# Protein content of human blood-derived endothelial colony forming cells from healthy donors (1 to 224 of 8317)

Endothelial colony forming cells are outgrowth endothelial cells grown from circulating progenitors in peripheral blood and expanded in culture. They are a minimally invasive stand-in for a person's vascular endothelium. They store von Willebrand factor in Weibel-Palade bodies, the endothelial secretory granules, and release it on stimulation. These cells came from healthy donors and were lysed whole.

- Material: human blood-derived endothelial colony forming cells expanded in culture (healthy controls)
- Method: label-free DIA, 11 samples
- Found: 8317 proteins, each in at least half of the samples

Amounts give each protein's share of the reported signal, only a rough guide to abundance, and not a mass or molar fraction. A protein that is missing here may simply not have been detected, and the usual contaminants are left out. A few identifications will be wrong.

| Gene | Description | Amount (%) |
| --- | --- | --- |
| VIM | Vimentin | 5 |
| ACTB/ACTG1 | Actin, cytoplasmic 1 | 3.9 |
| GAPDH | Glyceraldehyde-3-phosphate dehydrogenase | 1.6 |
| H2BC12/H2BC12L/H2BC5/… | Histone H2B type 1-K | 1.2 |
| ACTG1 | Actin, cytoplasmic 2 | 1 |
| ANXA2 | Annexin A2 | 0.92 |
| PPIA | Peptidyl-prolyl cis-trans isomerase A | 0.85 |
| H4C1 | Histone H4 | 0.76 |
| H2AX | Histone H2AX | 0.74 |
| CAV1 | Caveolin-1 | 0.72 |
| TGM2 | Protein-glutamine gamma-glutamyltransferase 2 | 0.67 |
| MIF | Macrophage migration inhibitory factor | 0.56 |
| LGALS1 | Galectin-1 | 0.55 |
| AHNAK | Neuroblast differentiation-associated protein AHNAK | 0.54 |
| HSPB1 | Heat shock protein beta-1 | 0.54 |
| S100A6 | Protein S100-A6 | 0.53 |
| CFL1 | Cofilin-1 | 0.52 |
| ENO1 | Alpha-enolase | 0.51 |
| THBS1 | Thrombospondin-1 | 0.45 |
| FN1 | Fibronectin | 0.43 |
| S100A10 | Protein S100-A10 | 0.38 |
| VWF | von Willebrand factor | 0.38 |
| ANXA5 | Annexin A5 | 0.36 |
| TUBB8B/TUBB4A/TUBB/… | Tubulin beta 8B | 0.35 |
| FABP5 | Fatty acid-binding protein 5 | 0.35 |
| TUBA1C | Tubulin alpha-1C chain | 0.35 |
| PFN1 | Profilin-1 | 0.35 |
| TUBA4A/TUBA1C/TUBA8 | Tubulin alpha-4A chain | 0.34 |
| TUBB | Tubulin beta chain | 0.33 |
| LMNA | Prelamin-A/C | 0.31 |
| RPLP2 | Large ribosomal subunit protein P2 | 0.31 |
| CTSB | Cathepsin B | 0.3 |
| RPS27A | Ubiquitin-ribosomal protein eS31 fusion protein | 0.3 |
| EEF1A1 | Elongation factor 1-alpha 1 | 0.29 |
| ALDOA | Fructose-bisphosphate aldolase A | 0.27 |
| HSPA5 | Endoplasmic reticulum chaperone BiP | 0.27 |
| PKM | Pyruvate kinase PKM | 0.26 |
| TAGLN2 | Transgelin-2 | 0.26 |
| HSPE1 | 10 kDa heat shock protein, mitochondrial | 0.25 |
| HSP90B1 | Endoplasmin | 0.24 |
| ALDH1A1 | Aldehyde dehydrogenase 1A1 | 0.24 |
| RPLP1 | Large ribosomal subunit protein P1 | 0.24 |
| MYH9 | Myosin-9 | 0.23 |
| MYL9 | Myosin regulatory light polypeptide 9 | 0.23 |
| ATP5F1B | ATP synthase F(1) complex subunit beta, mitochondrial | 0.22 |
| RTN4 | Reticulon-4 | 0.22 |
| FKBP1A | Peptidyl-prolyl cis-trans isomerase FKBP1A | 0.22 |
| PDIA3 | Protein disulfide-isomerase A3 | 0.22 |
| MYL12B/MYL12A | Myosin regulatory light chain 12B | 0.21 |
| ANXA1 | Annexin A1 | 0.21 |
| MYL6 | Myosin light polypeptide 6 | 0.21 |
| H3-7 | Histone H3-7 | 0.21 |
| TPI1 | Triosephosphate isomerase | 0.21 |
| HSP90AB1 | Heat shock protein HSP 90-beta | 0.2 |
| FLNA | Filamin-A | 0.2 |
| ATP5F1A | ATP synthase F(1) complex subunit alpha, mitochondrial | 0.2 |
| CALR | Calreticulin | 0.19 |
| PTMA | Prothymosin alpha | 0.19 |
| RPL27A | Large ribosomal subunit protein uL15 | 0.19 |
| LDHA | L-lactate dehydrogenase A chain | 0.19 |
| TPP1 | Tripeptidyl-peptidase 1 | 0.19 |
| NPM1 | Nucleophosmin | 0.18 |
| PGK1 | Phosphoglycerate kinase 1 | 0.18 |
| TXNDC5 | Thioredoxin domain-containing protein 5 | 0.18 |
| GSTO1 | Glutathione S-transferase omega-1 | 0.18 |
| TMSB4X | Thymosin beta-4 | 0.18 |
| HSPG2 | Basement membrane-specific heparan sulfate proteoglycan core protein | 0.18 |
| PDIA6 | Protein disulfide-isomerase A6 | 0.18 |
| HNRNPK | Heterogeneous nuclear ribonucleoprotein K | 0.18 |
| GSTP1 | Glutathione S-transferase P | 0.17 |
| H1-5 | Histone H1.5 | 0.17 |
| H1-4/H1-3/H1-2 | Histone H1.4 | 0.17 |
| CD59 | CD59 glycoprotein | 0.17 |
| PPIB | Peptidyl-prolyl cis-trans isomerase B | 0.16 |
| HNRNPA2B1 | Heterogeneous nuclear ribonucleoproteins A2/B1 | 0.16 |
| TMSB10 | Thymosin beta-10 | 0.16 |
| EEF2 | Elongation factor 2 | 0.15 |
| RPS9 | Small ribosomal subunit protein uS4 | 0.15 |
| SERPINH1 | Serpin H1 | 0.15 |
| YWHAZ | 14-3-3 protein zeta/delta | 0.15 |
| CANX | Calnexin | 0.15 |
| RPL13 | Large ribosomal subunit protein eL13 | 0.15 |
| HNRNPA1 | Heterogeneous nuclear ribonucleoprotein A1 | 0.15 |
| CAP1 | Adenylyl cyclase-associated protein 1 | 0.15 |
| LDHB | L-lactate dehydrogenase B chain | 0.15 |
| RPS3 | Small ribosomal subunit protein uS3 | 0.15 |
| HSPA8 | Heat shock cognate 71 kDa protein | 0.15 |
| TUBB6 | Tubulin beta-6 chain | 0.15 |
| COL18A1 | Collagen alpha-1(XVIII) chain | 0.15 |
| FLNB | Filamin-B | 0.15 |
| MSN | Moesin | 0.14 |
| TPM3 | Tropomyosin alpha-3 chain | 0.14 |
| RPS25 | Small ribosomal subunit protein eS25 | 0.14 |
| RPS14 | Small ribosomal subunit protein uS11 | 0.13 |
| RPL18 | Large ribosomal subunit protein eL18 | 0.13 |
| HNRNPC | Heterogeneous nuclear ribonucleoproteins C1/C2 | 0.13 |
| VCP | Transitional endoplasmic reticulum ATPase | 0.13 |
| RPS12 | Small ribosomal subunit protein eS12 | 0.13 |
| PRDX1 | Peroxiredoxin-1 | 0.13 |
| LAMP1 | Lysosome-associated membrane glycoprotein 1 | 0.13 |
| MDH2 | Malate dehydrogenase, mitochondrial | 0.13 |
| CAVIN1 | Caveolae-associated protein 1 | 0.13 |
| RPL26/RPL26L1 | Large ribosomal subunit protein uL24 | 0.13 |
| TUBB4A/TUBB/TUBB4B/… | Tubulin beta-4A chain | 0.13 |
| PRCP | Lysosomal Pro-X carboxypeptidase | 0.12 |
| RPL7 | Large ribosomal subunit protein uL30 | 0.12 |
| HNRNPD | Heterogeneous nuclear ribonucleoprotein D0 | 0.12 |
| UCHL1 | Ubiquitin carboxyl-terminal hydrolase isozyme L1 | 0.12 |
| TPM4 | Tropomyosin alpha-4 chain | 0.12 |
| HSPD1 | 60 kDa heat shock protein, mitochondrial | 0.12 |
| CLTC | Clathrin heavy chain 1 | 0.12 |
| H3C1/H3-3A/H3-4/… | Histone H3.1 | 0.12 |
| P4HB | Protein disulfide-isomerase | 0.12 |
| CAVIN2 | Caveolae-associated protein 2 | 0.12 |
| SLC25A5/SLC25A4/SLC25A6 | ADP/ATP translocase 2 | 0.12 |
| ARHGDIA | Rho GDP-dissociation inhibitor 1 | 0.12 |
| RPSA | Small ribosomal subunit protein uS2 | 0.11 |
| NCL | Nucleolin | 0.11 |
| VAT1 | Synaptic vesicle membrane protein VAT-1 homolog | 0.11 |
| CTSD | Cathepsin D | 0.11 |
| RPS13 | Small ribosomal subunit protein uS15 | 0.11 |
| PGAM1 | Phosphoglycerate mutase 1 | 0.11 |
| TXN | Thioredoxin | 0.11 |
| RPL6 | Large ribosomal subunit protein eL6 | 0.11 |
| MMRN1 | Multimerin-1 | 0.11 |
| VDAC1 | Non-selective voltage-gated ion channel VDAC1 | 0.11 |
| HNRNPM | Heterogeneous nuclear ribonucleoprotein M | 0.11 |
| HMGA1 | High mobility group protein HMG-I/HMG-Y | 0.11 |
| HNRNPU | Heterogeneous nuclear ribonucleoprotein U | 0.11 |
| RPS5 | Small ribosomal subunit protein uS7 | 0.11 |
| KRT7 | Keratin, type II cytoskeletal 7 | 0.11 |
| SH3BGRL3 | SH3 domain-binding glutamic acid-rich-like protein 3 | 0.11 |
| PHB2 | Prohibitin-2 | 0.11 |
| ITGB1 | Integrin beta-1 | 0.11 |
| RPL4 | Large ribosomal subunit protein uL4 | 0.11 |
| KCTD12 | BTB/POZ domain-containing protein KCTD12 | 0.1 |
| RPS21 | Small ribosomal subunit protein eS21 | 0.1 |
| WARS1 | Tryptophan--tRNA ligase, cytoplasmic | 0.1 |
| RPS15A | Small ribosomal subunit protein uS8 | 0.1 |
| RPL19 | Large ribosomal subunit protein eL19 | 0.097 |
| EEF1G | Elongation factor 1-gamma | 0.097 |
| RPL7A | Large ribosomal subunit protein eL8 | 0.096 |
| MMP1 | Interstitial collagenase | 0.096 |
| TUBA3C/TUBA3D/TUBA3E | Tubulin alpha-3C chain | 0.095 |
| S100A11 | Protein S100-A11 | 0.095 |
| RPL23A | Large ribosomal subunit protein uL23 | 0.094 |
| MCAM | Cell surface glycoprotein MUC18 | 0.094 |
| RCN1 | Reticulocalbin-1 | 0.094 |
| RHOC/RHOA | Rho-related GTP-binding protein RhoC | 0.093 |
| CLIC1 | Chloride intracellular channel protein 1 | 0.093 |
| RPLP0 | Large ribosomal subunit protein uL10 | 0.093 |
| POLR1C | DNA-directed RNA polymerases I and III subunit RPAC1 | 0.093 |
| ACTN4 | Alpha-actinin-4 | 0.093 |
| PRXL2A | Peroxiredoxin-like 2A | 0.093 |
| RPL23 | Large ribosomal subunit protein uL14 | 0.092 |
| HSPA9 | Stress-70 protein, mitochondrial | 0.091 |
| ILF3 | Interleukin enhancer-binding factor 3 | 0.091 |
| RPL10 | Large ribosomal subunit protein uL16 | 0.09 |
| RPL10A | Large ribosomal subunit protein uL1 | 0.09 |
| FSCN1 | Fascin | 0.089 |
| RAN | GTP-binding nuclear protein Ran | 0.089 |
| EFEMP1 | EGF-containing fibulin-like extracellular matrix protein 1 | 0.088 |
| STMN1 | Stathmin | 0.088 |
| ACTR2 | Actin-related protein 2 | 0.088 |
| PDIA4 | Protein disulfide-isomerase A4 | 0.087 |
| TMEM109 | Voltage-gated monoatomic cation channel TMEM109 | 0.087 |
| GANAB | Neutral alpha-glucosidase AB | 0.086 |
| CKAP4 | Cytoskeleton-associated protein 4 | 0.086 |
| PCBP1 | Poly(rC)-binding protein 1 | 0.086 |
| RPL35A | Large ribosomal subunit protein eL33 | 0.085 |
| RPS3A | Small ribosomal subunit protein eS1 | 0.085 |
| RPL13A | Large ribosomal subunit protein uL13 | 0.084 |
| PECAM1 | Platelet endothelial cell adhesion molecule | 0.084 |
| EIF5A/EIF5A2 | Eukaryotic translation initiation factor 5A-1 | 0.084 |
| NANS | N-acetylneuraminate-9-phosphate synthase | 0.084 |
| APRT | Adenine phosphoribosyltransferase | 0.083 |
| PSAP | Prosaposin | 0.083 |
| PRDX6 | Peroxiredoxin-6 | 0.083 |
| RPS28 | Small ribosomal subunit protein eS28 | 0.083 |
| XRCC5 | X-ray repair cross-complementing protein 5 | 0.082 |
| SOD1 | Superoxide dismutase [Cu-Zn] | 0.082 |
| PTGES3 | Prostaglandin E synthase 3 | 0.082 |
| RPL36 | Large ribosomal subunit protein eL36 | 0.082 |
| RPL34 | Large ribosomal subunit protein eL34 | 0.082 |
| RPS4X | Small ribosomal subunit protein eS4, X isoform | 0.082 |
| PARK7 | Parkinson disease protein 7 | 0.081 |
| SPARC | SPARC | 0.08 |
| RPS6 | Small ribosomal subunit protein eS6 | 0.08 |
| PRKCSH | Glucosidase 2 subunit beta | 0.08 |
| SRSF3 | Serine/arginine-rich splicing factor 3 | 0.08 |
| ANXA6 | Annexin A6 | 0.08 |
| YWHAE | 14-3-3 protein epsilon | 0.079 |
| MYL1/MYL3 | Myosin light chain 1/3, skeletal muscle isoform | 0.079 |
| SRSF1 | Serine/arginine-rich splicing factor 1 | 0.079 |
| PRDX5 | Peroxiredoxin-5, mitochondrial | 0.078 |
| DBI | Acyl-CoA-binding protein | 0.078 |
| RPL27 | Large ribosomal subunit protein eL27 | 0.078 |
| TARS1 | Threonine--tRNA ligase 1, cytoplasmic | 0.078 |
| RPL31 | Large ribosomal subunit protein eL31 | 0.078 |
| ATP5MG | ATP synthase F(0) complex subunit g, mitochondrial | 0.078 |
| TKT | Transketolase | 0.077 |
| SNRPE | Small nuclear ribonucleoprotein E | 0.077 |
| RPS8 | Small ribosomal subunit protein eS8 | 0.076 |
| SET | Protein SET | 0.076 |
| ACTA2/ACTG2/ACTA1 | Actin, aortic smooth muscle | 0.076 |
| PHB1 | Prohibitin 1 | 0.075 |
| ANP32B | Acidic leucine-rich nuclear phosphoprotein 32 family member B | 0.075 |
| C1QBP | Complement component 1 Q subcomponent-binding protein, mitochondrial | 0.075 |
| VDAC2 | Non-selective voltage-gated ion channel VDAC2 | 0.075 |
| PGD | 6-phosphogluconate dehydrogenase, decarboxylating | 0.075 |
| RPL11 | Large ribosomal subunit protein uL5 | 0.074 |
| COX4I1 | Cytochrome c oxidase subunit 4 isoform 1, mitochondrial | 0.074 |
| VCL | Vinculin | 0.074 |
| YWHAB | 14-3-3 protein beta/alpha | 0.074 |
| RPL17 | Large ribosomal subunit protein uL22 | 0.074 |
| LASP1 | LIM and SH3 domain protein 1 | 0.074 |
| SERPINE1 | Plasminogen activator inhibitor 1 | 0.073 |
| DDOST | Dolichyl-diphosphooligosaccharide--protein glycosyltransferase 48 kDa subunit | 0.073 |
| RPL29 | Large ribosomal subunit protein eL29 | 0.073 |
| TALDO1 | Transaldolase | 0.073 |
| ACTN1 | Alpha-actinin-1 | 0.072 |
| MT-CO2 | Cytochrome c oxidase subunit 2 | 0.072 |
| GIMAP4 | GTPase IMAP family member 4 | 0.071 |
| HSP90AA1 | Heat shock protein HSP 90-alpha | 0.071 |

Cytoskeletal proteins lead the list, with vimentin and cytoplasmic actin at the top. Caveolin-1, thrombospondin-1, fibronectin and von Willebrand factor rank among the most abundant proteins, which fits cultured endothelial cells rich in caveolae and secretory granules.